Title: Human naive pluripotent stem cells in 2D trophectoderm differentiation: 2% DMSO versus N2B27 alone [1-250 of 2006]

Human naive pluripotent stem cells were switched from naive-maintenance medium to N2B27 basal medium with or without 2% DMSO for three days. The study reports that DMSO on its own drives these cells to become trophectoderm and to form blastocyst-like structures that develop a fluid-filled cavity. It also proposes that lysosomal acidification by the V-ATPase proton pump is needed for that cavity to form. Whole-cell proteomes of the two conditions were compared.

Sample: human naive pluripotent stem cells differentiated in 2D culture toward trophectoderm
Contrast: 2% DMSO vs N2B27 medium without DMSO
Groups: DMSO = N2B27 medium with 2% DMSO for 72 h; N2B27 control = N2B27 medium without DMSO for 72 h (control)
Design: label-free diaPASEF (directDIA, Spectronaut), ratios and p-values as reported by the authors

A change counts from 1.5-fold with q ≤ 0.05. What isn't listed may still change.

Of 8581 proteins compared, 1149 were higher and 857 lower in “DMSO” than in “N2B27 control”.

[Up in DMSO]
Gene	Description	Fold change	q
TXNIP	Thioredoxin-interacting protein	9.6×	5e-06
CAST	Calpastatin	9.5×	7e-08
TACSTD2	Tumor-associated calcium signal transducer 2	7.9×	2e-06
NDRG1	Protein NDRG1	6.6×	6e-09
BCAT2	Branched-chain-amino-acid aminotransferase, mitochondrial	6.2×	5e-07
MAPRE2	Microtubule-associated protein RP/EB family member 2	5.6×	3e-05
PLEKHA6	Pleckstrin homology domain-containing family A member 6	5.5×	2e-07
ST14	Suppressor of tumorigenicity 14 protein	5.5×	5e-07
ADAMTSL4	ADAMTS-like protein 4	4.9×	4e-06
KRT19	Keratin, type I cytoskeletal 19	4.8×	5e-08
PALLD	Palladin	4.8×	1e-05
MYO1D	Unconventional myosin-Id	4.7×	1e-07
GRHL2	Grainyhead-like protein 2 homolog	4.7×	2e-08
TM7SF2	Delta(14)-sterol reductase TM7SF2	4.7×	3e-07
TTC9	Tetratricopeptide repeat protein 9A	4.5×	0.0002
LRP2	Low-density lipoprotein receptor-related protein 2	4.4×	2e-07
ALOX5	Polyunsaturated fatty acid 5-lipoxygenase	4.4×	5e-08
COLEC12	Collectin-12	4.4×	1e-06
SIAE	Sialate O-acetylesterase	4.4×	2e-08
BNIP3L	BCL2/adenovirus E1B 19 kDa protein-interacting protein 3-like	4.4×	8e-05
APOL2	Apolipoprotein L2	4.3×	3e-05
TST	Thiosulfate sulfurtransferase	4.3×	6e-09
CST3	Cystatin-C	4.3×	7e-06
BST1	ADP-ribosyl cyclase/cyclic ADP-ribose hydrolase 2	4.2×	8e-06
CNTNAP1	Contactin-associated protein 1	4.2×	0.0004
MAP7D1	MAP7 domain-containing protein 1	4.1×	0.0002
ELF4	ETS-related transcription factor Elf-4	4.1×	4e-05
LGALS8	Galectin-8	4.1×	4e-07
WLS	Protein wntless homolog	4×	6e-06
ALPG	Alkaline phosphatase, germ cell type	4×	7e-06
MYEF2	Myelin expression factor 2	3.9×	3e-06
SHTN1	Shootin-1	3.9×	6e-08
TNIK	TRAF2 and NCK-interacting protein kinase	3.9×	5e-06
NDN	Necdin	3.9×	6e-08
CES1P1	Putative inactive carboxylesterase 4	3.9×	0.001
CAPN2	Calpain-2 catalytic subunit	3.9×	3e-08
MAN2B2	Epididymis-specific alpha-mannosidase	3.9×	1e-06
FSTL1	Follistatin-related protein 1	3.8×	3e-06
GAS6	Growth arrest-specific protein 6	3.8×	1e-07
BTD	Biotinidase	3.8×	2e-06
DCDC2	Doublecortin domain-containing protein 2	3.8×	2e-06
BCAM	Basal cell adhesion molecule	3.8×	2e-08
ALPP	Alkaline phosphatase, placental type	3.8×	1e-07
DSC2	Desmocollin-2	3.7×	2e-07
ATP6V1B1	V-type proton ATPase subunit B, kidney isoform	3.7×	9e-07
CTSZ	Cathepsin Z	3.7×	6e-08
UTRN	Utrophin	3.7×	2e-07
P2RX4	P2X purinoceptor 4	3.6×	0.002
RAB25	Ras-related protein Rab-25	3.6×	8e-07
RADX	RPA-related protein RADX	3.6×	4e-05
ABCD1	ATP-binding cassette sub-family D member 1	3.6×	3e-07
SLC38A10	Solute carrier family 38 member 10	3.6×	6e-07
DHRS7	Dehydrogenase/reductase SDR family member 7	3.6×	2e-08
MYORG	Myogenesis-regulating glycosidase	3.6×	2e-06
CA8	Carbonic anhydrase-related protein	3.5×	9e-07
CALCOCO1	Calcium-binding and coiled-coil domain-containing protein 1	3.5×	8e-06
IGFBP2	Insulin-like growth factor-binding protein 2	3.5×	2e-08
MAP1A	Microtubule-associated protein 1A	3.5×	4e-07
RASSF2	Ras association domain-containing protein 2	3.5×	3e-07
GSN	Gelsolin	3.4×	1e-06
FASTK	Fas-activated serine/threonine kinase	3.4×	0.01
GPRC5A	Retinoic acid-induced protein 3	3.4×	2e-07
CLN5	Bis(monoacylglycero)phosphate synthase CLN5	3.4×	2e-06
FOLR1	Folate receptor alpha	3.4×	2e-08
CLDN3	Claudin-3	3.3×	3e-06
CELSR1	Cadherin EGF LAG seven-pass G-type receptor 1	3.3×	5e-06
SUN2	SUN domain-containing protein 2	3.3×	1e-06
PPIC	Peptidyl-prolyl cis-trans isomerase C	3.3×	2e-07
PTPRF	Receptor-type tyrosine-protein phosphatase F	3.3×	2e-07
STON1	Stonin-1	3.3×	4e-06
GBA1	Lysosomal acid glucosylceramidase	3.2×	3e-07
SH3TC1	SH3 domain and tetratricopeptide repeat-containing protein 1	3.2×	9e-07
MAPRE3	Microtubule-associated protein RP/EB family member 3	3.2×	1e-06
SNX1	Sorting nexin-1	3.2×	1e-07
FOXO4	Forkhead box protein O4	3.2×	2e-05
PPP1R13L	RelA-associated inhibitor	3.2×	1e-06
JUP	Junction plakoglobin	3.1×	1e-07
TAX1BP1	Tax1-binding protein 1	3.1×	6e-08
TSPAN15	Tetraspanin-15	3.1×	3e-07
NLGN4X/NLGN4Y	Neuroligin-4, X-linked	3×	1e-05
TDRD7	Tudor domain-containing protein 7	3×	6e-06
SMPD1	Sphingomyelin phosphodiesterase	3×	2e-07
DHRS1	Dehydrogenase/reductase SDR family member 1	3×	2e-07
BNIP3	BCL2/adenovirus E1B 19 kDa protein-interacting protein 3	3×	5e-08
SUCLG2	Succinate--CoA ligase [GDP-forming] subunit beta, mitochondrial	3×	2e-06
NEK9	Serine/threonine-protein kinase Nek9	2.9×	5e-07
SDK2	Protein sidekick-2	2.9×	2e-05
ATP6V1C2	V-type proton ATPase subunit C 2	2.9×	3e-07
SHANK2	SH3 and multiple ankyrin repeat domains protein 2	2.9×	7e-06
PBXIP1	Pre-B-cell leukemia transcription factor-interacting protein 1	2.9×	5e-07
AHNAK	Neuroblast differentiation-associated protein AHNAK	2.9×	2e-07
GSTM3	Glutathione S-transferase Mu 3	2.9×	1e-07
BSPRY	B box and SPRY domain-containing protein	2.9×	1e-06
PRKACA	cAMP-dependent protein kinase catalytic subunit alpha	2.9×	3e-06
SLC44A2	Choline transporter-like protein 2	2.9×	1e-06
MBNL3	Muscleblind-like protein 3	2.8×	3e-05
CPNE8	Copine-8	2.8×	7e-08
TMCC3	Transmembrane and coiled-coil domain protein 3	2.8×	2e-07
RIGI	Antiviral innate immune response receptor RIG-I	2.8×	9e-07
GCA	Grancalcin	2.8×	1e-07
ENTPD4	Ectonucleoside triphosphate diphosphohydrolase 4	2.8×	7e-06
PFKFB4	6-phosphofructo-2-kinase/fructose-2,6-bisphosphatase 4	2.8×	5e-07
ITGA2	Integrin alpha-2	2.8×	2e-07
BCKDHB	2-oxoisovalerate dehydrogenase subunit beta, mitochondrial	2.8×	5e-06
H6PD	GDH/6PGL endoplasmic bifunctional protein	2.8×	2e-07
GOLM2	Protein GOLM2	2.8×	7e-07
PCYOX1L	Prenylcysteine oxidase 1-like	2.8×	8e-07
CPD	Carboxypeptidase D	2.8×	8e-06
FUCA2	Plasma alpha-L-fucosidase	2.8×	2e-07
FKBP9	Peptidyl-prolyl cis-trans isomerase FKBP9	2.7×	1e-06
SRR	Serine racemase	2.7×	9e-05
SCCPDH	Saccharopine dehydrogenase-like oxidoreductase	2.7×	6e-06
PCTP	Phosphatidylcholine transfer protein	2.7×	9e-07
EGLN1	Egl nine homolog 1	2.7×	3e-07
GALNT1	Polypeptide N-acetylgalactosaminyltransferase 1	2.7×	9e-07
ERMP1	Endoplasmic reticulum metallopeptidase 1	2.7×	9e-08
ITGA3	Integrin alpha-3	2.7×	2e-06
ATP2B3	Plasma membrane calcium-transporting ATPase 3	2.7×	0.0007
TMOD1	Tropomodulin-1	2.7×	8e-06
EGFR	Epidermal growth factor receptor	2.7×	3e-07
SVIP	Small VCP/p97-interacting protein	2.7×	0.0001
RCSD1	CapZ-interacting protein	2.7×	0.0001
CTSV	Cathepsin L2	2.7×	3e-07
FRK	Tyrosine-protein kinase FRK	2.7×	6e-07
MVP	Major vault protein	2.6×	6e-06

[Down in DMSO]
Symbol	Protein name	Fold change	q
GDF3	Growth/differentiation factor 3	15×	8e-07
VSNL1	Visinin-like protein 1	13×	7e-05
SPRY4	Protein sprouty homolog 4	9.7×	3e-05
DPPA3	Developmental pluripotency-associated protein 3	8.5×	0.0001
THY1	Thy-1 membrane glycoprotein	7.2×	7e-05
DPPA2	Developmental pluripotency-associated protein 2	6.9×	6e-05
UTF1	Undifferentiated embryonic cell transcription factor 1	6.8×	9e-05
STOM	Stomatin	6.8×	3e-05
VRTN	Vertnin	6.5×	9e-06
ALPL	Alkaline phosphatase, tissue-nonspecific isozyme	5.9×	9e-06
CGAS	Cyclic GMP-AMP synthase	5.9×	8e-06
KHDC3L	KH domain-containing protein 3	5.8×	3e-05
MX1	Interferon-induced GTP-binding protein Mx1	5.7×	5e-05
SLC7A8	Large neutral amino acids transporter small subunit 2	5.5×	6e-05
WNT5B	Protein Wnt-5b	5.5×	5e-06
DPPA4	Developmental pluripotency-associated protein 4	5.5×	0.0001
DPPA5	Developmental pluripotency-associated 5 protein	5.4×	3e-05
TNFRSF8	Tumor necrosis factor receptor superfamily member 8	5.3×	1e-06
SLCO2A1	Solute carrier organic anion transporter family member 2A1	5×	0.0002
PPP1R14A	Protein phosphatase 1 regulatory subunit 14A	4.7×	2e-05
SEMA6A	Semaphorin-6A	4.6×	0.0003
NRK	Nik-related protein kinase	4.6×	0.0001
SLC7A11	Cystine/glutamate transporter	4.6×	0.0003
DND1	Dead end protein homolog 1	4.6×	5e-05
LIMD2	LIM domain-containing protein 2	4.6×	1e-06
DUSP9	Dual specificity protein phosphatase 9	4.5×	7e-06
RAB15	Ras-related protein Rab-15	4.5×	1e-05
CRABP1	Cellular retinoic acid-binding protein 1	4.4×	4e-06
FGF2	Fibroblast growth factor 2	4.4×	8e-05
IFITM1	Interferon-induced transmembrane protein 1	4.4×	0.0006
ANPEP	Aminopeptidase N	4.3×	5e-05
CDC42EP4	Cdc42 effector protein 4	4.2×	3e-05
JARID2	Protein Jumonji	4.2×	8e-05
ZSCAN10	Zinc finger and SCAN domain-containing protein 10	4.2×	2e-05
S100A16	Protein S100-A16	4.2×	1e-05
GPX2	Glutathione peroxidase 2	4.2×	0.0002
AK4	Adenylate kinase 4, mitochondrial	4.1×	2e-05
CRIP2	Cysteine-rich protein 2	4.1×	3e-05
L1TD1	LINE-1 type transposase domain-containing protein 1	4×	1e-05
SFRP2	Secreted frizzled-related protein 2	3.9×	1e-05
NODAL	Nodal homolog	3.9×	0.0001
FLNC	Filamin-C	3.8×	0.0001
DNMT3B	DNA (cytosine-5)-methyltransferase 3B	3.8×	3e-05
CORO1A	Coronin-1A	3.8×	5e-06
NES	Nestin	3.7×	0.0001
ARHGAP23	Rho GTPase-activating protein 23	3.6×	0.001
PCED1B	PC-esterase domain-containing protein 1B	3.6×	1e-05
PROCR	Endothelial protein C receptor	3.6×	5e-07
LEFTY1	Left-right determination factor 1	3.5×	4e-05
COL1A1	Collagen alpha-1(I) chain	3.5×	3e-05
ZFP57	Zinc finger protein 57 homolog	3.5×	0.0001
CRYM	Ketimine reductase mu-crystallin	3.4×	3e-05
FRMD6	FERM domain-containing protein 6	3.4×	9e-07
FRAT2	GSK-3-binding protein FRAT2	3.3×	1e-07
HSD11B2	11-beta-hydroxysteroid dehydrogenase type 2	3.3×	0.0003
SLC7A1	High affinity cationic amino acid transporter 1	3.3×	0.0001
MT1H	Metallothionein-1H	3.3×	1e-07
FBLIM1	Filamin-binding LIM protein 1	3.2×	9e-08
BST2	Bone marrow stromal antigen 2	3.2×	9e-06
ICAM3	Intercellular adhesion molecule 3	3.2×	0.0003
PIF1	ATP-dependent DNA helicase PIF1	3.2×	9e-05
NCBP2AS2	Protein NCBP2AS2	3.2×	4e-06
TMT1A	Thiol S-methyltransferase TMT1A	3.2×	8e-05
PYCR1	Pyrroline-5-carboxylate reductase 1, mitochondrial	3.2×	3e-05
SLC6A6	Sodium- and chloride-dependent taurine transporter	3.2×	2e-05
HELLS	Lymphoid-specific helicase	3.2×	6e-05
SOX2	Transcription factor SOX-2	3.2×	9e-07
ARRB2	Beta-arrestin-2	3.1×	0.0004
DEPTOR	DEP domain-containing mTOR-interacting protein	3.1×	0.0001
MAD2L2	Mitotic spindle assembly checkpoint protein MAD2B	3.1×	1e-05
ZNF90	Zinc finger protein 90	3×	1e-05
NUDT15	Nucleotide triphosphate diphosphatase NUDT15	3×	1e-05
RAB3B	Ras-related protein Rab-3B	3×	0.0002
DES	Desmin	3×	0.0001
RBP7	Retinoid-binding protein 7	3×	9e-05
RBPMS2	RNA-binding protein with multiple splicing 2	3×	8e-06
GPC4	Glypican-4	3×	4e-06
PIMREG	Protein PIMREG	3×	4e-06
CRABP2	Cellular retinoic acid-binding protein 2	3×	2e-05
DCLK1	Serine/threonine-protein kinase DCLK1	2.9×	2e-06
MYSM1	Deubiquitinase MYSM1	2.9×	2e-05
SERPINB5	Serpin B5	2.9×	3e-05
RAB34	Ras-related protein Rab-34	2.9×	1e-05
HPDL	4-hydroxyphenylpyruvate dioxygenase-like protein	2.9×	0.0002
ID1	DNA-binding protein inhibitor ID-1	2.9×	9e-07
FBP1	Fructose-1,6-bisphosphatase 1	2.9×	1e-05
TPST2	Protein-tyrosine sulfotransferase 2	2.9×	0.0001
IFRD1	Interferon-related developmental regulator 1	2.9×	1e-05
GRB7	Growth factor receptor-bound protein 7	2.8×	0.0001
RENBP	N-acylglucosamine 2-epimerase	2.8×	9e-05
UBE2S	Ubiquitin-conjugating enzyme E2 S	2.8×	6e-05
GLDC	Glycine dehydrogenase (decarboxylating), mitochondrial	2.8×	4e-05
ZNF697	Zinc finger protein 697	2.8×	5e-05
CBS	Cystathionine beta-synthase	2.8×	0.0002
ZNF398	Zinc finger protein 398	2.7×	0.001
STEAP3	Metalloreductase STEAP3	2.7×	1e-05
FN1	Fibronectin	2.7×	0.0001
PLPP1	Phospholipid phosphatase 1	2.7×	2e-07
TUT1	Speckle targeted PIP5K1A-regulated poly(A) polymerase	2.7×	9e-05
ZSCAN2	Zinc finger and SCAN domain-containing protein 2	2.7×	5e-05
PRXL2B	Prostamide/prostaglandin F synthase	2.7×	2e-07
WNT3	Proto-oncogene Wnt-3	2.6×	0.0005
TCEA1	Transcription elongation factor A protein 1	2.6×	5e-05
ARAP3	Arf-GAP with Rho-GAP domain, ANK repeat and PH domain-containing protein 3	2.6×	0.0002
ZNF589	Zinc finger protein 589	2.6×	9e-05
MGLL	Monoglyceride lipase	2.6×	1e-06
SP9	Transcription factor Sp9	2.6×	0.002
ZNF483	Zinc finger protein 483	2.6×	1e-05
VCAN	Versican core protein	2.6×	0.0001
PRDM14	PR domain zinc finger protein 14	2.6×	2e-05
CD70	CD70 antigen	2.6×	5e-06
PODXL	Podocalyxin	2.6×	1e-06
CHEK2	Serine/threonine-protein kinase Chk2	2.6×	9e-05
GPT2	Alanine aminotransferase 2	2.6×	0.0001
KRT7	Keratin, type II cytoskeletal 7	2.6×	1e-05
DNMT3L	DNA (cytosine-5)-methyltransferase 3-like	2.6×	9e-05
DNAJB6	DnaJ homolog subfamily B member 6	2.6×	6e-05
CD200	OX-2 membrane glycoprotein	2.6×	3e-05
CPT1A	Carnitine O-palmitoyltransferase 1, liver isoform	2.6×	0.0001
ADD2	Beta-adducin	2.6×	0.0002
IFRD2	Interferon-related developmental regulator 2	2.6×	0.0008
BCAT1	Branched-chain-amino-acid aminotransferase, cytosolic	2.5×	6e-05
RHOF	Rho-related GTP-binding protein RhoF	2.5×	5e-05
IGSF1	Immunoglobulin superfamily member 1	2.5×	9e-05
LRP4	Low-density lipoprotein receptor-related protein 4	2.5×	2e-05

Many proteins typical of naive pluripotency are lower with DMSO, among them DPPA2, DPPA3, DPPA4, DPPA5, GDF3, UTF1, KHDC3L and DND1. Trophectoderm and epithelial proteins are higher, including TACSTD2 (TROP2), GRHL2, KRT19, ST14 and NDRG1, so the comparison largely reflects a shift in cell identity. DMSO is also a solvent with direct effects on cells, so some changes may not relate to differentiation; the stress- and glucose-responsive protein TXNIP, for example, rises most.